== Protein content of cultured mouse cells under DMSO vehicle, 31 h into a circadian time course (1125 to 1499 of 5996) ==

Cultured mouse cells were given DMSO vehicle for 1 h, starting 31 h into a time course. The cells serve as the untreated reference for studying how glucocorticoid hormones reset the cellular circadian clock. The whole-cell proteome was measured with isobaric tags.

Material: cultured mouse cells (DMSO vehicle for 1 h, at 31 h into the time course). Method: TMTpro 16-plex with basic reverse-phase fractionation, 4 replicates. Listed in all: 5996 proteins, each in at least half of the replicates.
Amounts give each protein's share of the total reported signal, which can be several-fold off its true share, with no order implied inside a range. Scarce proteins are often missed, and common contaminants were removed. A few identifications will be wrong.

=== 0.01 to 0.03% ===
Abcc1 Multidrug resistance-associated protein 1
Abcd3 ATP-binding cassette sub-family D member 3
Abcf2 ATP-binding cassette sub-family F member 2
Acad8 Isobutyryl-CoA dehydrogenase, mitochondrial
Acad9 Complex I assembly factor ACAD9, mitochondrial
Acsl4 Long-chain-fatty-acid--CoA ligase 4
Actr10 Actin-related protein 10
Adamtsl4 ADAMTS-like protein 4
Adsl Adenylosuccinate lyase
Agps Alkyldihydroxyacetonephosphate synthase, peroxisomal
Agrn Agrin
Alg2 Alpha-1,3/1,6-mannosyltransferase ALG2
Anapc1 Anaphase-promoting complex subunit 1
Ano6 Anoctamin-6
Anxa7 Annexin A7
Ap2s1 AP-2 complex subunit sigma
Arfgef2 Brefeldin A-inhibited guanine nucleotide-exchange protein 2
Arhgap18 Rho GTPase-activating protein 18
Arhgef7 Rho guanine nucleotide exchange factor 7
Armcx2 Armadillo repeat-containing X-linked protein 2
Arsa Arylsulfatase A
Asap1 Arf-GAP with SH3 domain, ANK repeat and PH domain-containing protein 1
Asl Argininosuccinate lyase
Asns Asparagine synthetase [glutamine-hydrolyzing]
Atad1 Outer mitochondrial transmembrane helix translocase
Atp11a Phospholipid-transporting ATPase IH
Atp1b3 Sodium/potassium-transporting ATPase subunit beta-3
Atp2c1 Calcium-transporting ATPase type 2C member 1
Atp5pf ATP synthase peripheral stalk subunit F6, mitochondrial
Atp6v0d1 V-type proton ATPase subunit d 1
Atp7a Copper-transporting ATPase 1
Atxn2 Ataxin-2
Bin1 Myc box-dependent-interacting protein 1
Blvra Biliverdin reductase A
Brox BRO1 domain-containing protein BROX
C1s1 Complement C1s-1 subcomponent
Capns1 Calpain small subunit 1
Cask Peripheral plasma membrane protein CASK
Cbr1 Carbonyl reductase [NADPH] 1
Cbx5 Chromobox protein homolog 5
Ccdc22 Coiled-coil domain-containing protein 22
Ccdc47 PAT complex subunit CCDC47
Cd109 CD109 antigen
Cd14 Monocyte differentiation antigen CD14
Cd81 CD81 antigen
Cdc23 Cell division cycle protein 23 homolog
Cdc42bpa Serine/threonine-protein kinase MRCK alpha
Cdh11 Cadherin-11
Cdk4 Cyclin-dependent kinase 4
Cdk5rap3 CDK5 regulatory subunit-associated protein 3
Cep170 Centrosomal protein of 170 kDa
Cert1 Ceramide transfer protein
Ces2g Carboxylic ester hydrolase
Chp1 Calcineurin B homologous protein 1
Ciapin1 Anamorsin
Cisd1 CDGSH iron-sulfur domain-containing protein 1
Cisd2 CDGSH iron-sulfur domain-containing protein 2
Cisd3 CDGSH iron-sulfur domain-containing protein 3, mitochondrial
Clptm1 Putative lipid scramblase CLPTM1
Cltb Clathrin light chain B
Cog1 Conserved oligomeric Golgi complex subunit 1
Cog5 Conserved oligomeric Golgi complex subunit 5
Col14a1 Collagen alpha-1(XIV) chain
Col5a1 Collagen alpha-1(V) chain
Col6a2 Collagen alpha-2(VI) chain
Cops7a COP9 signalosome complex subunit 7a
Cox14 Cytochrome c oxidase assembly protein COX14
Cox4i1 Cytochrome c oxidase subunit 4 isoform 1, mitochondrial
Cox5b Cytochrome c oxidase subunit 5B, mitochondrial
Cox6b1 Cytochrome c oxidase subunit 6B1
Cpe Carboxypeptidase E
Creld2 Protein disulfide isomerase Creld2
Crk Adapter molecule crk
Crot Peroxisomal carnitine O-octanoyltransferase
Csnk2b Casein kinase II subunit beta
Ctsa Lysosomal protective protein
Cul2 Cullin-2
Cux1 Homeobox protein cut-like 1
Cyp20a1 Cytochrome P450 20A1
Dap3 Small ribosomal subunit protein mS29
Ddx39b Spliceosome RNA helicase Ddx39b
Ddx42 ATP-dependent RNA helicase DDX42
Dglucy D-glutamate cyclase, mitochondrial
Dhrs4 Dehydrogenase/reductase SDR family member 4
Dlg3 Disks large homolog 3
Dnaja2 DnaJ homolog subfamily A member 2
Dnajb4 DnaJ homolog subfamily B member 4
Eci1 Enoyl-CoA delta isomerase 1, mitochondrial
Ehbp1 EH domain-binding protein 1
Eif3h Eukaryotic translation initiation factor 3 subunit H
Eif3k Eukaryotic translation initiation factor 3 subunit K
Eif4a1 Eukaryotic initiation factor 4A-I
Eif4b Eukaryotic translation initiation factor 4B
Eif4g3 Eukaryotic translation initiation factor 4 gamma 3
Eif5 Eukaryotic translation initiation factor 5
Eif6 Eukaryotic translation initiation factor 6
Elp1 Elongator complex protein 1
Emc1 ER membrane protein complex subunit 1
Ensa Alpha-endosulfine
Epb41 Protein 4.1
Epha2 Ephrin type-A receptor 2
Eps15 Epidermal growth factor receptor substrate 15
Eps8 Epidermal growth factor receptor kinase substrate 8
Ergic1 Endoplasmic reticulum-Golgi intermediate compartment protein 1
Ero1a ERO1-like protein alpha
Exoc1 Exocyst complex component 1
Exoc7 Exocyst complex component 7
Exoc8 Exocyst complex component 8
F11r Junctional adhesion molecule A
Fcho2 F-BAR domain only protein 2
Fen1 Flap endonuclease 1
Fermt2 Fermitin family homolog 2
Fkbp2 Peptidyl-prolyl cis-trans isomerase FKBP2
Ftsj3 pre-rRNA 2'-O-ribose RNA methyltransferase FTSJ3
G3bp1 Ras GTPase-activating protein-binding protein 1
G3bp2 Ras GTPase-activating protein-binding protein 2
Galk2 N-acetylgalactosamine kinase
Gapdh Glyceraldehyde-3-phosphate dehydrogenase
Gnai2 Guanine nucleotide-binding protein G(i) subunit alpha-2
Gnb2 Guanine nucleotide-binding protein G(I)/G(S)/G(T) subunit beta-2
Gnpda1 Glucosamine-6-phosphate deaminase 1
Golga2 Golgin subfamily A member 2
Gpd1l Glycerol-3-phosphate dehydrogenase 1-like protein
Gpd2 Glycerol-3-phosphate dehydrogenase, mitochondrial
Gpx7 Glutathione peroxidase 7
Gstm5 Glutathione S-transferase Mu 5
Gstt1 Glutathione S-transferase theta-1
Gtf2i General transcription factor II-I
Hdgfl2 Hepatoma-derived growth factor-related protein 2
Heatr1 HEAT repeat-containing protein 1
Heg1 Protein HEG homolog 1
Hint2 Adenosine 5'-monophosphoramidase HINT2
Hmga2 High mobility group protein HMGI-C
Hmgn3 High mobility group nucleosome-binding domain-containing protein 3
Hnrnpd Heterogeneous nuclear ribonucleoprotein D0
Hnrnpdl Heterogeneous nuclear ribonucleoprotein D-like
Hook3 Protein Hook homolog 3
Hprt1 Hypoxanthine-guanine phosphoribosyltransferase
Htatsf1 17S U2 SnRNP complex component HTATSF1
Htt Huntingtin
Idh3g Isocitrate dehydrogenase [NAD] subunit gamma 1, mitochondrial
Ifi35 Interferon-induced 35 kDa protein homolog
Ikbkg NF-kappa-B essential modulator
Ilf2 Interleukin enhancer-binding factor 2
Ist1 IST1 homolog
Itga1 Integrin alpha-1
Itga5 Integrin alpha-5
Itgb5 Integrin beta-5
Itpr1 Inositol 1,4,5-trisphosphate-gated calcium channel ITPR1
Ivl Involucrin
Jpt2 Jupiter microtubule associated homolog 2
Klc1 Kinesin light chain 1
Las1l Ribosomal biogenesis protein LAS1L
Lpcat3 Lysophospholipid acyltransferase 5
Lrp2 Low-density lipoprotein receptor-related protein 2
Lrrc47 Leucine-rich repeat-containing protein 47
Luzp1 Leucine zipper protein 1
Lypla1 Acyl-protein thioesterase 1
M6pr Cation-dependent mannose-6-phosphate receptor
Man1a1 Mannosyl-oligosaccharide 1,2-alpha-mannosidase IA
Man2b1 Lysosomal alpha-mannosidase
Map7d1 MAP7 domain-containing protein 1
Mbnl1 Muscleblind-like protein 1
Mcm2 DNA replication licensing factor MCM2
Mcu Calcium uniporter protein, mitochondrial
Mesd LRP chaperone MESD
Metap2 Methionine aminopeptidase 2
Mical2 [F-actin]-monooxygenase MICAL2
Mid1 E3 ubiquitin-protein ligase Midline-1
Mink1 Misshapen-like kinase 1
Mogs Mannosyl-oligosaccharide glucosidase
Mov10 Putative helicase MOV-10
Mroh1 Maestro heat-like repeat-containing protein family member 1
Mta1 Metastasis-associated protein MTA1
Myo5a Unconventional myosin-Va
Myo6 Unconventional myosin-VI
Myo9b Unconventional myosin-IXb
Nampt Nicotinamide phosphoribosyltransferase
Nap1l4 Nucleosome assembly protein 1-like 4
Nat10 RNA cytidine acetyltransferase
Nbas Neuroblastoma amplified sequence
Ncln BOS complex subunit NCLN
Ndufa12 NADH dehydrogenase [ubiquinone] 1 alpha subcomplex subunit 12
Ndufa8 NADH dehydrogenase [ubiquinone] 1 alpha subcomplex subunit 8
Ndufs6 NADH dehydrogenase [ubiquinone] iron-sulfur protein 6, mitochondrial
Nedd4l E3 ubiquitin-protein ligase NEDD4-like
Nfs1 Cysteine desulfurase
Nipbl Nipped-B-like protein
Nqo1 NAD(P)H dehydrogenase [quinone] 1
Nsun2 RNA cytosine C(5)-methyltransferase NSUN2
Nub1 NEDD8 ultimate buster 1
Nucb2 Nucleobindin-2
Nufip2 FMR1-interacting protein NUFIP2
Nup107 Nuclear pore complex protein Nup107
Nup160 Nuclear pore complex protein Nup160
Nup54 Nuclear pore complex protein Nup54
Nup62 Nuclear pore glycoprotein p62
Nxf1 Nuclear RNA export factor 1
Opa1 Dynamin-like GTPase OPA1, mitochondrial
P3h1 Prolyl 3-hydroxylase 1
Palld Palladin
Parva Alpha-parvin
Pbdc1 Protein PBDC1
Pcca Propionyl-CoA carboxylase alpha chain, mitochondrial
Pccb Propionyl-CoA carboxylase beta chain, mitochondrial
Pcna Proliferating cell nuclear antigen
Pcolce Procollagen C-endopeptidase enhancer 1
Pcyox1 Prenylcysteine oxidase 1
Pdap1 28 kDa heat- and acid-stable phosphoprotein
Pdcd4 Programmed cell death protein 4
Pdhb Pyruvate dehydrogenase E1 component subunit beta, mitochondrial
Pdlim1 PDZ and LIM domain protein 1
Pfas Phosphoribosylformylglycinamidine synthase
Pgls 6-phosphogluconolactonase
Pgm2 Phosphopentomutase
Pgrmc1 Membrane-associated progesterone receptor component 1
Phf3 PHD finger protein 3
Pi4k2a Phosphatidylinositol 4-kinase type 2-alpha
Piezo1 Piezo-type mechanosensitive ion channel component 1
Pip4p2 Type 2 phosphatidylinositol 4,5-bisphosphate 4-phosphatase
Pkn2 Serine/threonine-protein kinase N2
Plekho2 Pleckstrin homology domain-containing family O member 2
Plod1 Procollagen-lysine,2-oxoglutarate 5-dioxygenase 1
Plrg1 Pleiotropic regulator 1
Pnn Pinin
Pnp Purine nucleoside phosphorylase
Ppfia1 Ppfia1 protein
Ppm1f Protein phosphatase 1F
Ppp2r1b Serine/threonine-protein phosphatase 2A 65 kDa regulatory subunit A beta isoform
Ppp2r5d Serine/threonine-protein phosphatase 2A 56 kDa regulatory subunit
Ppp6r3 Serine/threonine-protein phosphatase 6 regulatory subunit 3
Preb Guanine nucleotide-exchange factor SEC12
Prg4 Proteoglycan 4
Prkar2a cAMP-dependent protein kinase type II-alpha regulatory subunit
Prpf3 U4/U6 small nuclear ribonucleoprotein Prp3
Prpf31 U4/U6 small nuclear ribonucleoprotein Prp31
Prpf40a Pre-mRNA-processing factor 40 homolog A
Prpf6 Pre-mRNA-processing factor 6
Prss23 Serine protease 23
Psmb5 Proteasome subunit beta type-5
Psmd5 26S proteasome non-ATPase regulatory subunit 5
Ptbp1 Polypyrimidine tract-binding protein 1
Ptbp3 Polypyrimidine tract-binding protein 3
Ptgr1 Prostaglandin reductase 1
Ptgr3 Prostaglandin reductase-3
Ptgs2 Prostaglandin G/H synthase 2
Ptk7 Inactive tyrosine-protein kinase 7
Ptma Prothymosin alpha
Ptms Parathymosin
Pum3 Pumilio homolog 3
Q9D937 Uncharacterized protein C11orf98 homolog
Qdpr Dihydropteridine reductase
Rab18 Ras-related protein Rab-18
Rab21 Ras-related protein Rab-21
Rab3gap2 Rab3 GTPase-activating protein non-catalytic subunit
Rab5a Ras-related protein Rab-5A
Rad23b UV excision repair protein RAD23 homolog B
Rad50 DNA repair protein RAD50
Rae1 mRNA export factor
Ranbp3 Ran-binding protein 3
Rap1b Ras-related protein Rap-1b
Raph1 Ras association (RalGDS/AF-6) and pleckstrin homology domains 1
Rbm25 RNA-binding protein 25
Rbm28 RNA-binding protein 28
Rcc2 Protein RCC2
Reck Reversion-inducing cysteine-rich protein with Kazal motifs
Rhot1 Mitochondrial Rho GTPase 1
Rnf20 E3 ubiquitin-protein ligase BRE1A
Rpap3 RNA polymerase II-associated protein 3
Rpl10 Large ribosomal subunit protein uL16
Rpl22 Large ribosomal subunit protein eL22
Rpl26 Large ribosomal subunit protein uL24
Rpl31 Large ribosomal subunit protein eL31
Rpl32 Large ribosomal subunit protein eL32
Rps25 Small ribosomal subunit protein eS25
Rps5 Small ribosomal subunit protein uS7
Rps6ka4 Ribosomal protein S6 kinase alpha-4
Rps7 Small ribosomal subunit protein eS7
Rragc Ras-related GTP-binding protein C
Rras2 Ras-related protein R-Ras2
Rrp1b Ribosomal RNA processing protein 1 homolog B
Rrs1 Ribosome biogenesis regulatory protein homolog
Rsl1d1 Ribosomal L1 domain-containing protein 1
Rtf1 RNA polymerase-associated protein RTF1 homolog
Rtn1 Reticulon-1
Rtn3 Reticulon-3
Samm50 Sorting and assembly machinery component 50 homolog
Sar1a Small COPII coat GTPase SAR1A
Sart3 Spliceosome associated factor 3, U4/U6 recycling protein
Scaf11 SR-related CTD-associated factor 11
Sec22b Vesicle-trafficking protein SEC22b
Sec63 Translocation protein SEC63 homolog
Sel1l Protein sel-1 homolog 1
Selenof Selenoprotein F
Septin6 Septin-6
Sgta Small glutamine-rich tetratricopeptide repeat-containing protein alpha
Slc25a1 Tricarboxylate transport protein, mitochondrial
Slc25a12 Electrogenic aspartate/glutamate antiporter SLC25A12, mitochondrial
Slc25a24 Mitochondrial adenyl nucleotide antiporter SLC25A24
Slc38a2 Sodium-coupled neutral amino acid symporter 2
Slc44a1 Choline transporter-like protein 1
Sltm SAFB-like transcription modulator
Smarcc2 SWI/SNF complex subunit SMARCC2
Snap47 Synaptosomal-associated protein 47
Snrpa U1 small nuclear ribonucleoprotein A
Snu13 NHP2-like protein 1
Snx12 Sorting nexin-12
Snx18 Sorting nexin-18
Snx27 Sorting nexin-27
Spr Sepiapterin reductase
Sra1 Steroid receptor RNA activator 1
Srgap2 SLIT-ROBO Rho GTPase-activating protein 2
Srpk1 SRSF protein kinase 1
Srprb Signal recognition particle receptor subunit beta
Srsf1 Serine/arginine-rich splicing factor 1
Srsf5 Serine/arginine-rich splicing factor 5
Ssrp1 FACT complex subunit SSRP1
Stag1 Cohesin subunit SA-1
Stam Signal transducing adapter molecule 1
Stam2 Signal transducing adapter molecule 2
Stat1 Signal transducer and activator of transcription 1
Stat2 Signal transducer and activator of transcription 2
Stk26 Serine/threonine-protein kinase 26
Stt3b Dolichyl-diphosphooligosaccharide--protein glycosyltransferase subunit STT3B
Stxbp3 Syntaxin-binding protein 3
Sun2 SUN domain-containing protein 2
Supt5h Transcription elongation factor SPT5
Supt6h Transcription elongation factor SPT6
Swap70 Switch-associated protein 70
Syap1 Synapse-associated protein 1
Tacc1 Transforming acidic coiled-coil-containing protein 1
Tbc1d15 TBC1 domain family member 15
Tbca Tubulin-specific chaperone A
Tbcb Tubulin-folding cofactor B
Tcirg1 V-type proton ATPase subunit a
Tecr Very-long-chain enoyl-CoA reductase
Tes Testin
Tm9sf3 Transmembrane 9 superfamily member 3
Tmed7 Transmembrane emp24 domain-containing protein 7
Top2a DNA topoisomerase 2-alpha
Tor1aip2 Torsin-1A-interacting protein 2
Tpd52 Tumor protein D52
Trim47 E3 ubiquitin-protein ligase TRIM47
Trip10 Cdc42-interacting protein 4
Trip12 E3 ubiquitin-protein ligase TRIP12
Tsg101 Tumor susceptibility gene 101 protein
U2af2 Splicing factor U2AF 65 kDa subunit
U2surp U2 snRNP-associated SURP motif-containing protein
Uap1 UDP-N-acetylhexosamine pyrophosphorylase
Uap1l1 UDP-N-acetylhexosamine pyrophosphorylase-like protein 1
Uba3 NEDD8-activating enzyme E1 catalytic subunit
Uba7 Ubiquitin-like modifier-activating enzyme 7
Ube2n Ubiquitin-conjugating enzyme E2 N
Ube2v1 Ubiquitin-conjugating enzyme E2 variant 1
Ubtf Nucleolar transcription factor 1
Ubxn6 UBX domain-containing protein 6
Uchl5 Ubiquitin carboxyl-terminal hydrolase isozyme L5
Ufl1 E3 UFM1-protein ligase 1
Ufm1 Ubiquitin-fold modifier 1
Usp24 Ubiquitin carboxyl-terminal hydrolase 24
Usp8 Ubiquitin carboxyl-terminal hydrolase 8
Vamp7 Vesicle-associated membrane protein 7
Vegfd Vascular endothelial growth factor D
Vps13a Intermembrane lipid transfer protein VPS13A
Wdr11 WD repeat-containing protein 11
Wls Protein wntless homolog
Xrcc5 X-ray repair cross-complementing protein 5
Xrn1 5'-3' exoribonuclease 1
Yap1 Transcriptional coactivator YAP1
Ykt6 Synaptobrevin homolog YKT6
Ywhab 14-3-3 protein beta/alpha
Zc2hc1a Zinc finger C2HC domain-containing protein 1A
Zc3h4 Zinc finger CCCH domain-containing protein 4
Zc3hav1 Zinc finger CCCH-type antiviral protein 1
Znf185 Zinc finger protein 185